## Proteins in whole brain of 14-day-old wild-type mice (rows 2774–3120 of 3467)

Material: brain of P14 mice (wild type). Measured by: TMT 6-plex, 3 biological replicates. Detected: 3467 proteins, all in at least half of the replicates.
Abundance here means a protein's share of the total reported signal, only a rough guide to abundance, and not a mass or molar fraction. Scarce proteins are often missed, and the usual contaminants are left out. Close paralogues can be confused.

rank	gene	description	amount (ppm)
2774	Mdga2	MAM domain-containing glycosylphosphatidylinositol anchor protein 2	70
2775	Grhpr	Glyoxylate reductase/hydroxypyruvate reductase	70
2776	Fbxl16	F-box/LRR-repeat protein 16	70
2777	Setd7	Histone-lysine N-methyltransferase SETD7	70
2778	Usp24	Ubiquitin carboxyl-terminal hydrolase 24	70
2779	Mbd3	Methyl-CpG-binding domain protein 3	69
2780	Cpped1	Serine/threonine-protein phosphatase CPPED1	69
2781	Ccdc92	Coiled-coil domain-containing protein 92	69
2782	Tspan6	Tetraspanin-6	69
2783	Bcap29	B-cell receptor-associated protein 29	69
2784	Mcts1	Malignant T-cell-amplified sequence 1	69
2785	Creld2	Protein disulfide isomerase Creld2	69
2786	Rnf25	E3 ubiquitin-protein ligase RNF25	69
2787	Rimbp2	RIMS-binding protein 2	69
2788	Mrpl19	Large ribosomal subunit protein bL19m	69
2789	Esyt2	Extended synaptotagmin-2	69
2790	Lclat1	Lysocardiolipin acyltransferase 1	69
2791	Matn4	Matrilin-4	69
2792	Pmvk	Phosphomevalonate kinase	69
2793	Slc44a1	Choline transporter-like protein 1	69
2794	Gclc	Glutamate--cysteine ligase catalytic subunit	69
2795	Zfand6	AN1-type zinc finger protein 6	69
2796	Cops6	COP9 signalosome complex subunit 6	69
2797	Clpp	ATP-dependent Clp protease proteolytic subunit, mitochondrial	68
2798	Gprasp2	G-protein coupled receptor-associated sorting protein 2	68
2799	Glyr1	Cytokine-like nuclear factor N-PAC	68
2800	Emb	Embigin	68
2801	Podxl2	Podocalyxin-like protein 2	68
2802	Limd2	LIM domain-containing protein 2	68
2803	Fahd2a	Oxaloacetate tautomerase Fahd2a, mitochondrial	68
2804	Wfs1	Wolframin	68
2805	Lpgat1	Acyl-CoA:lysophosphatidylglycerol acyltransferase 1	68
2806	Nlgn4l	Neuroligin 4-like	68
2807	Slc16a7	Monocarboxylate transporter 2	68
2808	Anp32b	Acidic leucine-rich nuclear phosphoprotein 32 family member B	68
2809	Numb	Protein numb homolog	68
2810	Dhrs7	Dehydrogenase/reductase SDR family member 7	68
2811	Vti1a	Vesicle transport through interaction with t-SNAREs homolog 1A	68
2812	Zc3h14	Zinc finger CCCH domain-containing protein 14	68
2813	Syt12	Synaptotagmin-12	67
2814	Sh2b1	SH2B adapter protein 1	67
2815	Hccs	Holocytochrome c-type synthase	67
2816	Ppp1cb	Serine/threonine-protein phosphatase PP1-beta catalytic subunit	67
2817	Vps41	Vacuolar protein sorting-associated protein 41 homolog	67
2818	Rabgef1	Rab5 GDP/GTP exchange factor	67
2819	Agpat4	1-acyl-sn-glycerol-3-phosphate acyltransferase delta	67
2820	Sympk	Symplekin	67
2821	Trappc11	Trafficking protein particle complex subunit 11	67
2822	Dkk3	Dickkopf-related protein 3	67
2823	Ndufs5	NADH dehydrogenase [ubiquinone] iron-sulfur protein 5	67
2824	Cnot9	CCR4-NOT transcription complex subunit 9	67
2825	Hpx	Hemopexin	67
2826	Tmem245	Transmembrane protein 245	67
2827	Nop56	Nucleolar protein 56	67
2828	Lzts1	Leucine zipper putative tumor suppressor 1	67
2829	Pigs	GPI-anchor transamidase component PIGS	67
2830	Ssr4	Translocon-associated protein subunit delta	66
2831	Fxyd7	FXYD domain-containing ion transport regulator	66
2832	Wdr13	WD repeat-containing protein 13	66
2833	Unk	RING finger protein unkempt homolog	66
2834	Tnrc6b	Trinucleotide repeat-containing gene 6B protein	66
2835	Gatm	Glycine amidinotransferase, mitochondrial	66
2836	Slc25a23	Mitochondrial adenyl nucleotide antiporter SLC25A23	66
2837	Cpne1	Copine-1	66
2838	Nudt5	ADP-sugar pyrophosphatase	66
2839	Mogs	Mannosyl-oligosaccharide glucosidase	66
2840	Tmem43	Transmembrane protein 43	66
2841	Bcl2l13	Bcl-2-like protein 13	66
2842	Strn3	Striatin-3	65
2843	Dhx30	ATP-dependent RNA helicase DHX30	65
2844	Col4a2	Collagen alpha-2(IV) chain	65
2845	Ttyh1	Protein tweety homolog 1	65
2846	Acot11	Acyl-coenzyme A thioesterase 11	65
2847	Ptpn4	Tyrosine-protein phosphatase non-receptor type 4	65
2848	Vps37c	Vacuolar protein sorting-associated protein 37C	65
2849	Tmem106b	Transmembrane protein 106B	65
2850	Phf3	PHD finger protein 3	65
2851	Sec61b	Protein transport protein Sec61 subunit beta	65
2852	Nherf2	Na(+)/H(+) exchange regulatory cofactor NHE-RF2	65
2853	Srp19	Signal recognition particle 19 kDa protein	65
2854	Lmcd1	LIM and cysteine-rich domains protein 1	65
2855	Hsdl1	Inactive hydroxysteroid dehydrogenase-like protein 1	65
2856	Lemd3	Inner nuclear membrane protein Man1	65
2857	Magi1	Membrane-associated guanylate kinase, WW and PDZ domain-containing protein 1	65
2858	Ubxn2b	UBX domain-containing protein 2B	64
2859	Ttc9b	Tetratricopeptide repeat protein 9B	64
2860	Tmem35a	Novel acetylcholine receptor chaperone	64
2861	Pten	Phosphatidylinositol 3,4,5-trisphosphate 3-phosphatase and dual-specificity protein phosphatase PTEN	64
2862	Elp6	Elongator complex protein 6	64
2863	Cwc22	Pre-mRNA-splicing factor CWC22 homolog	64
2864	Wnk1	Serine/threonine-protein kinase WNK1	64
2865	Abcb8	Mitochondrial potassium channel ATP-binding subunit	64
2866	Cog8	Conserved oligomeric Golgi complex subunit 8	64
2867	Map2k2	Dual specificity mitogen-activated protein kinase kinase 2	64
2868	Pelp1	Proline-, glutamic acid- and leucine-rich protein 1	64
2869	Adcyap1r1	Pituitary adenylate cyclase-activating polypeptide type I receptor	64
2870	Timm8a1	Mitochondrial import inner membrane translocase subunit Tim8 A	64
2871	Custos	Protein CUSTOS	64
2872	Fgb	Fibrinogen beta chain	64
2873	Clybl	Citramalyl-CoA lyase, mitochondrial	64
2874	Znfx1	NFX1-type zinc finger-containing protein 1	64
2875	Sash1	SAM and SH3 domain-containing protein 1	64
2876	Emc4	ER membrane protein complex subunit 4	64
2877	Trappc5	Trafficking protein particle complex subunit 5	64
2878	H2az2/H2az1	Histone H2A.V	64
2879	R3hdm2	R3H domain-containing protein 2	64
2880	Ppp2r5c	MKIAA0044 protein	63
2881	Naa35	N-alpha-acetyltransferase 35, NatC auxiliary subunit	63
2882	Dpm3	Dolichol-phosphate mannosyltransferase subunit 3	63
2883	Mpi	Mannose-6-phosphate isomerase	63
2884	Bola3	BolA-like protein 3	63
2885	P4ha1	Prolyl 4-hydroxylase subunit alpha-1	63
2886	Vwa5a	von Willebrand factor A domain-containing protein 5A	63
2887	Gbf1	Golgi-specific brefeldin A-resistance guanine nucleotide exchange factor 1	63
2888	Slc39a6	Zinc transporter ZIP6	63
2889	Ppp1r1a	Protein phosphatase 1 regulatory subunit 1A	63
2890	Rbm4b/Rbm4	RNA-binding protein 4B	63
2891	Nutf2	Nuclear transport factor 2	63
2892	Fam234b	Protein FAM234B	63
2893	Oplah	5-oxoprolinase	62
2894	Gatd1	Glutamine amidotransferase-like class 1 domain-containing protein 1	62
2895	Igsf21	Immunoglobulin superfamily member 21	62
2896	Tbr1	T-box brain protein 1	62
2897	Fads2	Acyl-CoA 6-desaturase	62
2898	Psme2	Proteasome activator complex subunit 2	62
2899	Gtf2f1	General transcription factor IIF subunit 1	62
2900	Wdr45	WD repeat domain phosphoinositide-interacting protein 4	62
2901	Hmox2	Heme oxygenase 2	62
2902	Vipas39	Spermatogenesis-defective protein 39 homolog	62
2903	Cnnm3	Metal transporter CNNM3	62
2904	Gga3	ADP-ribosylation factor-binding protein GGA3	62
2905	Bmpr2	Bone morphogenetic protein receptor type-2	62
2906	Fam162a	Protein FAM162A	62
2907	Cyb5b	Cytochrome b5 type B	61
2908	Decr1	2,4-dienoyl-CoA reductase [(3E)-enoyl-CoA-producing], mitochondrial	61
2909	Odr4	Protein odr-4 homolog	61
2910	Pdxdc1	Pyridoxal-dependent decarboxylase domain-containing protein 1	61
2911	Sec24b	SEC24 homolog B, COPII coat complex component	61
2912	Bod1l/Bod1	Biorientation of chromosomes in cell division protein 1-like 1	61
2913	Nck1	SH2/SH3 adapter protein Nck1	61
2914	Rp2	Protein XRP2	60
2915	Wasf3	Actin-binding protein WASF3	60
2916	Acot13	Acyl-coenzyme A thioesterase 13	60
2917	Cic	Protein capicua homolog	60
2918	Trim46	Tripartite motif-containing protein 46	60
2919	Tcf25	Ribosome quality control complex subunit TCF25	60
2920	Kifbp	KIF-binding protein	60
2921	Lrrc40	Leucine-rich repeat-containing protein 40	60
2922	Gcc2	GRIP and coiled-coil domain-containing protein 2	60
2923	Traf3	TNF receptor-associated factor 3	60
2924	B4gat1	Beta-1,4-glucuronyltransferase 1	60
2925	Anapc2	Anaphase-promoting complex subunit 2	60
2926	Sh3kbp1	SH3 domain-containing kinase-binding protein 1	60
2927	Gadd45gip1	Large ribosomal subunit protein mL64	60
2928	Mtpap	Poly(A) RNA polymerase, mitochondrial	60
2929	Trim32	E3 ubiquitin-protein ligase TRIM32	60
2930	Rab33a	Ras-related protein Rab-33A	60
2931	Copg2	Coatomer subunit gamma-2	60
2932	Rab2b	Ras-related protein Rab-2B	60
2933	Clcn4	H(+)/Cl(-) exchange transporter 4	60
2934	Cstf3	Cleavage stimulation factor subunit 3	60
2935	Rraga/Rragb	Ras-related GTP-binding protein A	60
2936	Cmpk2	UMP-CMP kinase 2, mitochondrial	60
2937	G3bp1	Ras GTPase-activating protein-binding protein 1	59
2938	Rpl18	Large ribosomal subunit protein eL18	59
2939	Atp5mj	ATP synthase F(0) complex subunit j, mitochondrial	59
2940	Hars2	Histidine--tRNA ligase, mitochondrial	59
2941	Praf2	PRA1 family protein 2	59
2942	Ppt1	Palmitoyl-protein thioesterase 1	59
2943	Tjp2	Tight junction protein 2	59
2944	Shisa4	Protein shisa-4	59
2945	Ik	Protein Red	59
2946	Timm13	Mitochondrial import inner membrane translocase subunit Tim13	59
2947	Cnot3	CCR4-NOT transcription complex subunit 3	59
2948	Cstf1	Cleavage stimulation factor subunit 1	59
2949	Snrpd1	Small nuclear ribonucleoprotein Sm D1	59
2950	Ngly1	Peptide-N(4)-(N-acetyl-beta-glucosaminyl)asparagine amidase	59
2951	Sdf2l1	Stromal cell-derived factor 2-like protein 1	59
2952	Lzts3	Leucine zipper putative tumor suppressor 3	59
2953	Gatb	Glutamyl-tRNA(Gln) amidotransferase subunit B, mitochondrial	59
2954	Mef2c/Mef2a	Myocyte-specific enhancer factor 2C	58
2955	Bzw2	eIF5-mimic protein 1	58
2956	Dgkq	Diacylglycerol kinase theta	58
2957	Pym1	Partner of Y14 and mago	58
2958	Grip1	Glutamate receptor-interacting protein 1	58
2959	Eif2b3	Translation initiation factor eIF2B subunit gamma	58
2960	Rac3	Ras-related C3 botulinum toxin substrate 3	58
2961	Cisd3	CDGSH iron-sulfur domain-containing protein 3, mitochondrial	58
2962	Tpbg	Trophoblast glycoprotein	58
2963	Dcaf8	DDB1- and CUL4-associated factor 8	58
2964	Mtcl2	Microtubule cross-linking factor 2	58
2965	Cdk5r2	Cyclin-dependent kinase 5 activator 2	58
2966	Hdac6	Protein deacetylase HDAC6	58
2967	Cck	Cholecystokinin	58
2968	Lysmd1	LysM and putative peptidoglycan-binding domain-containing protein 1	58
2969	Entpd2	Ectonucleoside triphosphate diphosphohydrolase 2	57
2970	Mboat7	Membrane-bound acylglycerophosphatidylinositol O-acyltransferase MBOAT7	57
2971	Inf2	Inverted formin-2	57
2972	Rps29	Small ribosomal subunit protein uS14	57
2973	H3c2/H3c1	Histone H3.2	57
2974	Plcxd2	PI-PLC X domain-containing protein 2	57
2975	Q91V76	Ester hydrolase C11orf54 homolog	57
2976	Nipa1	Magnesium transporter NIPA1	57
2977	Raf1	RAF proto-oncogene serine/threonine-protein kinase	57
2978	Dmwd	Dystrophia myotonica WD repeat-containing protein	57
2979	Mrps23	Small ribosomal subunit protein mS23	57
2980	Mrpl24	Large ribosomal subunit protein uL24m	57
2981	Fau	Ubiquitin-like FUBI-ribosomal protein eS30 fusion protein	57
2982	Haghl	Hydroxyacylglutathione hydrolase-like protein	57
2983	Ephb3	Ephrin type-B receptor 3	57
2984	Fam98a	Protein FAM98A	57
2985	Cmc4	Cx9C motif-containing protein 4	56
2986	Pou3f2/Pou3f3/Pou3f4/…	POU domain, class 3, transcription factor 2	56
2987	Slc38a3	Sodium-coupled neutral amino acid transporter 3	56
2988	Prkrip1	PRKR-interacting protein 1	56
2989	Plppr2	Phospholipid phosphatase-related protein type 2	56
2990	Lias	Lipoyl synthase, mitochondrial	56
2991	Nufip2	FMR1-interacting protein NUFIP2	56
2992	Cyp46a1	Cholesterol 24-hydroxylase	56
2993	Tspan7	Tetraspanin-7	56
2994	Ubxn7	UBX domain-containing protein 7	56
2995	Isca1	Iron-sulfur cluster assembly 1 homolog, mitochondrial	56
2996	Lsm2	U6 snRNA-associated Sm-like protein LSm2	56
2997	Epdr1	Mammalian ependymin-related protein 1	56
2998	Mrps7	Small ribosomal subunit protein uS7m	56
2999	Ufc1	Ubiquitin-fold modifier-conjugating enzyme 1	56
3000	Hypk	Huntingtin-interacting protein K	56
3001	Rhog	Rho-related GTP-binding protein RhoG	56
3002	Cplx3/Cplx4	Complexin-3	56
3003	Coq9	Ubiquinone biosynthesis protein COQ9, mitochondrial	56
3004	Kdsr	3-ketodihydrosphingosine reductase	56
3005	Dlgap3	Disks large-associated protein 3	56
3006	Elfn1	Protein ELFN1	56
3007	Gmppa	Mannose-1-phosphate guanylyltransferase regulatory subunit alpha	56
3008	Ybx1	Y-box-binding protein 1	55
3009	Mtap	S-methyl-5'-thioadenosine phosphorylase	55
3010	Efnb3	Ephrin-B3	55
3011	Ago1/Ago2	Protein argonaute-1	55
3012	Mrps12	Small ribosomal subunit protein uS12m	55
3013	Tns3	Tensin-3	55
3014	Mtfp1	Mitochondrial fission process protein 1	55
3015	Pdzd8	PDZ domain-containing protein 8	55
3016	Rsu1	Ras suppressor protein 1	55
3017	Fn3krp	Ketosamine-3-kinase	55
3018	Mgll	Monoglyceride lipase	55
3019	Hint2	Adenosine 5'-monophosphoramidase HINT2	55
3020	Tmco1	Calcium load-activated calcium channel	55
3021	Ufl1	E3 UFM1-protein ligase 1	55
3022	Rbp1	Retinol-binding protein 1	55
3023	Cdc16	Cell division cycle protein 16 homolog	55
3024	Kifap3	Kinesin-associated protein 3	54
3025	Taco1	Translational activator of cytochrome c oxidase 1	54
3026	Acbd6	Acyl-CoA-binding domain-containing protein 6	54
3027	Chn1	N-chimaerin	54
3028	Ccsap	Centriole, cilia and spindle-associated protein	54
3029	Ubl7	Ubiquitin-like protein 7	54
3030	Son	Protein SON	54
3031	Rab15	Ras-related protein Rab-15	54
3032	Mtmr6	Phosphatidylinositol-3,5-bisphosphate 3-phosphatase MTMR6	54
3033	Vwa8	von Willebrand factor A domain-containing protein 8	54
3034	Abhd3	Phospholipase ABHD3	54
3035	Mief1	Mitochondrial dynamics protein MID51	54
3036	Sorcs1	VPS10 domain-containing receptor SorCS1	54
3037	Plin3	Perilipin-3	54
3038	Brinp2	BMP/retinoic acid-inducible neural-specific protein 2	54
3039	Zfp946	Zinc finger and SCAN domain-containing protein 21	53
3040	Itm2c	Integral membrane protein 2C	53
3041	Mon2	Protein MON2 homolog	53
3042	Myg1	MYG1 exonuclease	53
3043	Efnb2	Ephrin-B2	53
3044	Cacna2d2	Voltage-dependent calcium channel subunit alpha-2/delta-2	53
3045	Ap3b1	AP-3 complex subunit beta-1	53
3046	Camk1	Calcium/calmodulin-dependent protein kinase type 1	53
3047	Dbt	Lipoamide acyltransferase component of branched-chain alpha-keto acid dehydrogenase complex, mitochondrial	53
3048	Znf207	BUB3-interacting and GLEBS motif-containing protein ZNF207	53
3049	Doc2a	Double C2-like domain-containing protein alpha	53
3050	Polr2b	DNA-directed RNA polymerase II subunit RPB2	53
3051	Pak2	Serine/threonine-protein kinase PAK 2	53
3052	Arih2	E3 ubiquitin-protein ligase ARIH2	53
3053	Wrnip1	ATPase WRNIP1	53
3054	Ndrg4	Protein NDRG4	52
3055	Slc30a10	Calcium/manganese antiporter SLC30A10	52
3056	Enpp2	Autotaxin	52
3057	Endod1	Endonuclease domain-containing 1 protein	52
3058	Tmem132b	Transmembrane protein 132B	52
3059	Llgl1	Lethal(2) giant larvae protein homolog 1	52
3060	Dnajc16	DnaJ homolog subfamily C member 16	52
3061	Bmerb1	bMERB domain-containing protein 1	52
3062	Slc2a1	Solute carrier family 2, facilitated glucose transporter member 1	52
3063	Armc1	Armadillo repeat-containing protein 1	52
3064	Ubr1	E3 ubiquitin-protein ligase UBR1	52
3065	Sec11a	Signal peptidase complex catalytic subunit SEC11A	52
3066	Uprt	Uracil phosphoribosyltransferase homolog	52
3067	Ptdss1	Phosphatidylserine synthase 1	52
3068	Cnih2	Protein cornichon homolog 2	52
3069	U2af1/U2af1l4	Splicing factor U2AF 35 kDa subunit	52
3070	Zpr1	Zinc finger protein ZPR1	52
3071	Ttc9	Tetratricopeptide repeat protein 9A	52
3072	Alyref/Alyref2	THO complex subunit 4	52
3073	Ube2j1	Ubiquitin-conjugating enzyme E2 J1	51
3074	Dnajc13	DnaJ heat shock protein family (Hsp40) member C13	51
3075	Kpna4	Importin subunit alpha-3	51
3076	Tspyl4	Testis-specific Y-encoded-like protein 4	51
3077	Amfr	E3 ubiquitin-protein ligase AMFR	51
3078	Pafah1b2	Platelet-activating factor acetylhydrolase IB subunit alpha2	51
3079	Exoc6	Exocyst complex component 6	51
3080	Rpl38	Large ribosomal subunit protein eL38	51
3081	Pdcd5	Programmed cell death protein 5	51
3082	Pelo	Protein pelota homolog	51
3083	Rad23a	UV excision repair protein RAD23 homolog A	51
3084	Nop58	Nucleolar protein 58	51
3085	Zc3h4	Zinc finger CCCH domain-containing protein 4	51
3086	Evl	Ena/VASP-like protein	51
3087	Cnot7/Cnot8	CCR4-NOT transcription complex subunit 7	50
3088	Syt2	Synaptotagmin-2	50
3089	Cmtm4	CKLF-like MARVEL transmembrane domain-containing protein 4	50
3090	Larp4	La-related protein 4	50
3091	Prrc1	Protein PRRC1	50
3092	Rbsn	Rabenosyn-5	50
3093	Focad	Focadhesin	50
3094	Tbk1	Serine/threonine-protein kinase TBK1	50
3095	Mlst8	Target of rapamycin complex subunit LST8	50
3096	Ei24	Etoposide-induced protein 2.4	50
3097	Pdp1	[Pyruvate dehydrogenase [acetyl-transferring]]-phosphatase 1, mitochondrial	50
3098	Pigt	GPI-anchor transamidase component PIGT	50
3099	Vps9d1	VPS9 domain-containing protein 1	50
3100	Yars2	Tyrosine--tRNA ligase, mitochondrial	50
3101	Stum	Protein stum homolog	50
3102	Slc22a17	Solute carrier family 22 member 17	49
3103	Mindy2	Ubiquitin carboxyl-terminal hydrolase MINDY-2	49
3104	Ntrk3	NT-3 growth factor receptor	49
3105	Grsf1	G-rich sequence factor 1	49
3106	Cnpy2	Protein canopy homolog 2	49
3107	Adcy1	adenylate cyclase	49
3108	Vps45	Vacuolar protein sorting-associated protein 45	49
3109	Gba2	Non-lysosomal glucosylceramidase	49
3110	Panx1	Pannexin-1	49
3111	Acsf3	Malonate--CoA ligase ACSF3, mitochondrial	49
3112	Grk6/Grk4	G protein-coupled receptor kinase 6	49
3113	Arpc5l	Actin-related protein 2/3 complex subunit 5-like protein	49
3114	Exosc9	Exosome complex component RRP45	49
3115	Cacng2/Cacng3	Voltage-dependent calcium channel gamma-2 subunit	49
3116	Slc29a2	Equilibrative nucleoside transporter 2	48
3117	Lrsam1	E3 ubiquitin-protein ligase LRSAM1	48
3118	Plcd1	1-phosphatidylinositol 4,5-bisphosphate phosphodiesterase delta-1	48
3119	Nectin3	Nectin-3	48
3120	Tsg101	Tumor susceptibility gene 101 protein	48